Homo sapiens CNOT7 CCR4-NOT transcription complex subunit 7 (entries 1 to 189 of 379)

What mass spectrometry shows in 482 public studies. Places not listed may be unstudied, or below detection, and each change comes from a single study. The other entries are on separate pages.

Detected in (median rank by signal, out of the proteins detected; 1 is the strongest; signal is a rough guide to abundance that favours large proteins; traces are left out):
WM239A cells; no. 1100 of 7200 (1 study)
JJN-3 cells; no. 1700 of 8400 (1 study)
BT-474 cells; no. 1800 of 8000 (2 studies, 1100 to 2500)
NCI-H929 cells; no. 2000 of 8500 (1 study)
LS174T cells; no. 1700 of 6000 (1 study)
MelJuSo cells; no. 1900 of 6700 (1 study)
KM12 cells; no. 1900 of 6700 (1 study)
HMy2.C1R cells; no. 2100 of 7700 (1 study)
telencephalic organoids; no. 2000 of 5900 (1 study)
mobilized peripheral blood CD34+ cells; no. 2400 of 8300 (1 study)
iPSC-derived macrophages; no. 2500 of 9100 (1 study)
NT2 cells; no. 2100 of 6100 (2 studies, 1500 to 2700)
Flp-In T-REx 293 cells; no. 2500 of 8300 (1 study)
KYSE-270 cells; no. 2500 of 8300 (1 study)
cerebral organoids; no. 2300 of 6800 (3 studies, 2100 to 3300)
HMC3 cells; no. 2600 of 8100 (2 studies, 2000 to 3100)
low-grade serous ovarian cancer cells; no. 1700 of 3400 (1 study)
OPM-2 cells; no. 2600 of 8100 (1 study)
MM.1S cells; no. 2500 of 6800 (5 studies, 2300 to 3100)
Panc 10.05 cells; no. 2200 of 5500 (1 study)
MOLT-4 cells; no. 2400 of 6100 (1 study)
LP-1 cells; no. 2800 of 8100 (1 study)
MOLM-13 cells; no. 2400 of 5800 (3 studies, 1200 to 4000)
SK-N-BE(2)-C cells; no. 2200 of 4700 (1 study)
EA.hy926 cells; no. 2800 of 7900 (2 studies, 2500 to 3100)
iPSC-derived neurons; no. 2800 of 7500 (4 studies, 2200 to 3700)
Flp-In 293 cells; no. 2800 of 7700 (1 study)
THP-1 cells (Homo sapiens with Semliki Forest virus); no. 2200 of 4900 (1 study)
MV4-11 cells; no. 2600 of 6700 (5 studies, 1100 to 4000)
CD8+ CAR-T cells; no. 2600 of 6400 (1 study)
OECM-1 cells; no. 2700 of 6700 (1 study)
Jurkat cells; no. 2600 of 6500 (13 studies, middle half 2200 to 3100)
SU.86.86 cells; no. 2900 of 7900 (1 study)
COR-L24 cells; no. 3100 of 8500 (1 study)
RKO cells; no. 2600 of 5900 (3 studies, 2500 to 3600)
leukemic stem/progenitor cells; no. 2900 of 7800 (1 study)
induced pluripotent stem cells; no. 2900 of 7700 (14 studies, middle half 2300 to 3400)
glioblastoma stem cells; no. 2000 of 3400 (1 study)
colon cancer cells; no. 2600 of 6100 (1 study)
hTERT RPE-1 cells; no. 2600 of 6100 (2 studies, 2600 to 2700)
RC-K8 cells; no. 3000 of 7800 (1 study)
LS180 cells; no. 3600 of 11000 (1 study)
colorectal cancer organoids; no. 2800 of 6300 (2 studies, 2100 to 3500)
iPSC-derived cortical neurons; no. 2600 of 5500 (2 studies)
BE(2)-C cells; no. 3000 of 7400 (1 study)
T-REx-293 cells; no. 3000 of 7100 (2 studies, 2800 to 3200)
IMR-90 cells; no. 3100 of 7500 (1 study)
HK-2 cells; no. 2400 of 4600 (2 studies, 1800 to 3000)
H1792 cells; no. 1900 of 2900 (1 study)
A549 cells (Homo sapiens with Influenza B virus); no. 2600 of 5300 (1 study)
A549 cells (Homo sapiens with Simian adenovirus Y25 with Severe acute respiratory syndrome coronavirus 2); no. 2900 of 6400 (1 study)
Ramos cells; no. 2900 of 6600 (3 studies, 2400 to 4800)
RD cells; no. 3200 of 7700 (2 studies, 3000 to 3300)
LM3 cells; no. 2600 of 5300 (1 study)
DLD-1 cells; no. 3400 of 8900 (3 studies, 2900 to 3700)
GAMG cells; no. 3000 of 7000 (2 studies, 2200 to 3900)
myotubes; no. 2500 of 4800 (1 study)
TIG-3 cells; no. 3000 of 6700 (1 study)
mature monocyte-derived dendritic cells (Homo sapiens with human herpesvirus 1); no. 2200 of 3800 (1 study)
SCaBER cells; no. 2700 of 5400 (1 study)
U2OS cells; no. 3000 of 6600 (11 studies, middle half 2600 to 3500)
iPS cells; no. 2300 of 3800 (4 studies, 2100 to 2700)
teratoma; no. 2100 of 3400 (1 study)
DU145 cells; no. 2900 of 6200 (2 studies, 2600 to 3200)
memory T cells; no. 2700 of 5500 (1 study)
HPAC cells; no. 2900 of 6100 (1 study)
iPSC-derived cardiomyocyte differentiation culture; no. 2400 of 4400 (1 study)
bone marrow stromal stem cells; no. 2200 of 3700 (1 study)
CD4+ T cells; no. 3200 of 7700 (2 studies, 2700 to 3800)
OE19 cells; no. 2100 of 3200 (1 study)
neural stem cells; no. 3400 of 8400 (2 studies, 3000 to 3700)
HL-60 cells; no. 2700 of 5300 (3 studies, 2100 to 3000)
HAP1 cells; no. 3100 of 7100 (10 studies, middle half 2600 to 3700)
LPS141 cells; no. 3000 of 6600 (1 study)
LX-2 cells; no. 3200 of 7300 (2 studies, 2900 to 3400)
AMO-1 cells; no. 2700 of 5300 (1 study)
HUVEC; no. 3200 of 7500 (4 studies, 2300 to 4200)
cortical organoids; no. 2600 of 4800 (1 study)
SK-N-BE(2) cells; no. 3100 of 6800 (2 studies, 2600 to 3600)
peripheral blood AML blasts; no. 2800 of 5500 (1 study)
THP-1 cells; no. 2900 of 5900 (8 studies, middle half 2400 to 3700)
MO3.13 cells; no. 2100 of 3100 (1 study)
A549 cells (Homo sapiens with Human adenovirus C serotype 5); no. 2900 of 5600 (1 study)
HepAD38 cells; no. 2500 of 4400 (1 study)
NB1 cells; no. 3500 of 8300 (2 studies, 2800 to 4200)
NCI-H2030 cells; no. 3000 of 6200 (1 study)
HT-1080 cells; no. 3100 of 6600 (4 studies, 2600 to 4100)
naive pluripotent stem cells; no. 2500 of 4300 (1 study)
dermal lymphatic endothelial cells; no. 2600 of 4600 (1 study)
ChiPS4 cells; no. 2400 of 3900 (1 study)
lymphoma cell lines; no. 3700 of 9100 (1 study)
peripheral blood mononuclear cells; no. 3000 of 5900 (2 studies, 2900 to 3000)
peripheral blood leukemia cells; no. 2900 of 5600 (3 studies, 2800 to 3000)
LS1034 cells; no. 3500 of 7900 (1 study)
AsPC-1 cells; no. 3200 of 6700 (1 study)
SK-MEL-2 cells; no. 3200 of 6600 (1 study)
A549 cells; no. 3300 of 7200 (17 studies, middle half 2900 to 4400)
A2780 cells; no. 3400 of 7600 (2 studies, 3200 to 3700)
A673 cells; no. 3000 of 5900 (2 studies, 2700 to 3400)
pluripotent stem cells; no. 3000 of 5600 (1 study)
22Rv1 cells; no. 3000 of 5600 (4 studies, 2700 to 3400)
colon mucosa; no. 2800 of 4900 (1 study)
H9 embryonic stem cells; no. 2700 of 4600 (1 study)
U-87 MG cells; no. 3500 of 7900 (2 studies, 3300 to 3800)
neural progenitor cells; no. 3400 of 7300 (3 studies, 3000 to 4300)
intestinal organoid monolayers (Homo sapiens with microbial community); no. 3200 of 6300 (1 study)
embryonic stem cells; no. 3400 of 7200 (5 studies, 2900 to 6100)
cholangiocytes; no. 3400 of 7500 (1 study)
pancreatic duct-like organoids; no. 2900 of 5200 (2 studies, 1600 to 4100)
HT-29 cells; no. 3800 of 9100 (3 studies, 3800 to 3900)
SeAx cells; no. 2400 of 3500 (1 study)
PSN1 cells; no. 3800 of 8900 (1 study)
AC16 cells; no. 3300 of 6500 (2 studies, 2600 to 3900)
Ewing sarcoma xenograft tumors (Homo sapiens with Mus musculus); no. 3000 of 5600 (1 study)
induced neurons; no. 3500 of 7600 (3 studies, 1300 to 4400)
HCT-15 cells; no. 3000 of 5400 (1 study)
KGN cells; no. 2400 of 3500 (1 study)
LNCaP cells; no. 3300 of 6400 (4 studies, 2800 to 5100)
iPSC-derived cardiomyocytes; no. 3300 of 6400 (4 studies, 3100 to 4200)
medulloblastoma; no. 3600 of 7700 (2 studies, 3500 to 3700)
SW1463 cells; no. 3800 of 8600 (1 study)
monocyte-derived mature dendritic cells; no. 2600 of 3800 (1 study)
A1847 cells; no. 2700 of 4400 (1 study)
H441 cells; no. 3700 of 7700 (2 studies, 3300 to 4000)
kidney organoids; no. 2700 of 4200 (1 study)
HEK293T cells; no. 3500 of 7200 (15 studies, middle half 2700 to 3900)
liver; no. 3100 of 5700 (2 studies, 3000 to 3300)
medulloblastoma tumor; no. 3800 of 8300 (1 study)
HEK293 cells; no. 3500 of 7100 (22 studies, middle half 3200 to 4300)
K562 cells; no. 3500 of 6900 (16 studies, middle half 2900 to 3600)
soleus muscle; no. 3200 of 5800 (1 study)
HEK293 Flp-In cells; no. 3800 of 8400 (1 study)
SW620 cells; no. 3400 of 6800 (3 studies, 1600 to 4400)
HaCaT cells; no. 4000 of 9000 (2 studies, 3400 to 4500)
SH-SY5Y cells; no. 3600 of 7500 (8 studies, middle half 3200 to 4500)
T cells; no. 2800 of 4400 (1 study)
GP2d cells; no. 3300 of 6200 (1 study)
iPSC-derived midbrain dopaminergic neurons; no. 3500 of 6800 (2 studies, 3100 to 3800)
jejunal enteroids; no. 3500 of 6700 (1 study)
neurons; no. 3200 of 5800 (1 study)
HCT116 cells; no. 3400 of 6500 (18 studies, middle half 3000 to 3700)
1BR3-hTERT cells; no. 3600 of 7400 (1 study)
prostate cancer cells; no. 3900 of 8400 (2 studies, 3800 to 4000)
1321N1 cells; no. 4400 of 11000 (1 study)
cancer cell lines; no. 3500 of 6600 (1 study)
MEG-01 cells; no. 3700 of 7300 (2 studies, 3100 to 4200)
QBI-293 cells; no. 3600 of 7000 (1 study)
HepG2 cells; no. 3800 of 7800 (12 studies, middle half 3200 to 3900)
double-positive cells; no. 3300 of 5800 (1 study)
KBM-7 cells; no. 3700 of 7500 (1 study)
naive T cells; no. 3200 of 5400 (1 study)
jejunal enterocytes; no. 3400 of 6200 (1 study)
OVCAR-8 cells; no. 3400 of 6300 (2 studies, 2500 to 4300)
CD4+CCR6+ T cells; no. 3000 of 5000 (1 study)
SW480 cells; no. 3700 of 7400 (6 studies, 1800 to 4800)
2-cell embryo; no. 3400 of 6100 (1 study)
placenta barrier model; no. 3600 of 7000 (1 study)
endothelial colony forming cells; no. 4000 of 8300 (1 study)
glioma stem cells; no. 3700 of 7000 (3 studies, 1500 to 4700)
OCI-Ly1 cells; no. 3900 of 7900 (1 study)
KMS-34 cells; no. 3000 of 4700 (1 study)
Calu-3 cells (Homo sapiens with Severe acute respiratory syndrome coronavirus 2); no. 3800 of 7400 (4 studies, 1700 to 4800)
skin organoid epidermis; no. 3700 of 7100 (1 study)
neutrophils; no. 3100 of 5000 (1 study)
keratinocytes; no. 2900 of 4300 (1 study)
VCaP cells; no. 3500 of 6300 (2 studies)
UM-UC-3 cells; no. 3200 of 5200 (1 study)
tonsil; no. 3200 of 5000 (1 study)
brain endothelial cells; no. 4100 of 8500 (1 study)
umbilical vein endothelial cells; no. 3500 of 6200 (2 studies, 3300 to 3800)
SK-MEL-28 cells; no. 4700 of 11000 (1 study)
A549 cells (Homo sapiens with Influenza A virus); no. 4200 of 8600 (3 studies, 3000 to 5600)
iPSC-derived midbrain progenitor cells; no. 3700 of 6700 (1 study)
pleura; no. 3400 of 5500 (1 study)
aortic endothelial cells; no. 4200 of 8600 (1 study)
SUM159PT cells; no. 3500 of 6000 (4 studies, 2200 to 3700)
THP-1 macrophages (Homo sapiens with Vaccinia virus); no. 3800 of 7200 (1 study)
mesenchymal stem cells; no. 3700 of 6800 (1 study)
granulosa cells; no. 3100 of 4600 (1 study)
cultured cancer cells; no. 4200 of 8300 (1 study)
tumor pericytes; no. 3400 of 5600 (1 study)
endothelial cells; no. 3000 of 4300 (1 study)
NALM-6 cells; no. 4100 of 8100 (1 study)
Ewing sarcoma cells; no. 3900 of 7300 (1 study)
SET-2 cells; no. 3500 of 5900 (1 study)
ovarian tumor; no. 4000 of 7700 (2 studies, 3700 to 4300)
trophectoderm-like cells; no. 4300 of 8600 (1 study)
Caco-2 cells; no. 3500 of 5800 (2 studies, 2400 to 4600)
liver endothelial cells; no. 4200 of 8400 (1 study)